Title: Escherichia coli accA Acetyl-coenzyme A carboxylase carboxyl transferase subunit alpha

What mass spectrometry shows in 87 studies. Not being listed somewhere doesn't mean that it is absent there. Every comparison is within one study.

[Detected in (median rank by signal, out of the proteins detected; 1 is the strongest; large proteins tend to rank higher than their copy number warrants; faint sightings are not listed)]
  cultured cells (Escherichia coli with Piromyces finnis)  rank 160 of 1600 (1 study)
  cultured cells (Escherichia coli with Escherichia virus T7)  rank 250 of 2700 (1 study)
  cultured cells  rank 240 of 1600 (70 studies, middle half 200 to 320)
  adhered cells  rank 200 of 1000 (1 study)
  cultured cells (Escherichia coli with Escherichia phage hildybeyeler)  rank 340 of 2400 (1 study)
  cultured cells (Escherichia coli with Eggerthella lenta)  rank 290 of 1300 (1 study)
  biofilm  rank 510 of 2100 (2 studies, 300 to 730)
  SNU-C5 cells (Homo sapiens with Escherichia coli)  rank 5000 of 9100 (1 study)

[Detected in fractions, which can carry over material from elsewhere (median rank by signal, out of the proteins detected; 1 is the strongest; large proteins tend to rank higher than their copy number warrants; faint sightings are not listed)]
  cultured cells, Tris/Triton X-100-soluble fraction  rank 47 of 820 (1 study)
  cultured cells, membrane vesicles, gradient fraction 2  rank 68 of 760 (1 study)
  cultured cells, ribosomes  rank 100 of 660 (1 study)
  cultured cells, insoluble fraction  rank 180 of 1900 (3 studies, 140 to 340)
  cultured cells, soluble high molecular weight fraction  rank 200 of 1800 (1 study)
  colony biofilm, outer membrane and extracellular matrix  rank 120 of 610 (1 study)
  cultured cells, membrane vesicles, gradient fraction 11  rank 240 of 1900 (1 study)
  cultured cells, membrane vesicles, gradient fraction 3  rank 220 of 1600 (1 study)
  cultured cells, membrane vesicles  rank 230 of 1500 (1 study)
  cultured cells, Tris/SDS-soluble fraction  rank 160 of 650 (1 study)
  cultured cells, extracellular vesicles  rank 180 of 750 (1 study)
  cultured cells, membranes  rank 270 of 1600 (2 studies)
  cultured cells, membrane vesicles, gradient fraction 8  rank 300 of 2000 (1 study)
  cultured cells, 50S ribosomal subunits  rank 160 of 560 (1 study)
  culture medium (Escherichia phage lambda with Escherichia coli)  rank 270 of 1500 (1 study)
  cultured cells, inclusion bodies  rank 240 of 1100 (1 study)
  cultured cells, protein aggregates  rank 350 of 2400 (1 study)
  cultured cells, membrane vesicles, gradient fraction 6  rank 330 of 2000 (1 study)
  cultured cells, membrane vesicles, gradient fraction 7  rank 340 of 2000 (1 study)
  cultured cells, membrane vesicles, gradient fraction 4  rank 390 of 2000 (1 study)
  cultured cells, soluble fraction  rank 400 of 2100 (1 study)
  cultured cells, membrane vesicles, gradient fraction 5  rank 400 of 2000 (1 study)

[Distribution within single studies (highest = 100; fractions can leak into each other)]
  fractions of cultured cells: membrane vesicles, gradient fraction 2 100, membrane vesicles, gradient fraction 3 51, membrane vesicles, gradient fraction 11 45, membrane vesicles 43, down to membrane vesicles, gradient fraction 5 32
  fractions of cultured cells: Tris/Triton X-100-soluble fraction 100, Tris/SDS-soluble fraction 22, Tris-soluble fraction 5

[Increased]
  Resc4 expression vs natural metC expression [soluble fraction of E. coli delta metC cells grown in minimal medium to stationary phase]: 1.5× (n=3)
  EPEC-1 infection (2 h) vs uninfected [human SNU-C5 colorectal cancer cells]: 17× (n=2)
  EPEC-2 infection (2 h) vs uninfected [human SNU-C5 colorectal cancer cells]: 14× (n=2)
  EPEC-1 TirAA infection (2 h) vs uninfected [human SNU-C5 colorectal cancer cells]: 20× (n=2)

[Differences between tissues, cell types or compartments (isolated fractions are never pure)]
  Tris/Triton X-100-soluble fraction vs Tris-soluble fraction [Escherichia coli K-12 MG1655 cells grown in LB to early stationary phase]: 28× higher (n=3)
  Tris/SDS-soluble fraction vs Tris-soluble fraction [Escherichia coli K-12 MG1655 cells grown in LB to early stationary phase]: 4.1× higher (n=3)
  outer membrane vesicles vs parent whole bacteria [Escherichia coli cultured cells]: 170× higher (n=3)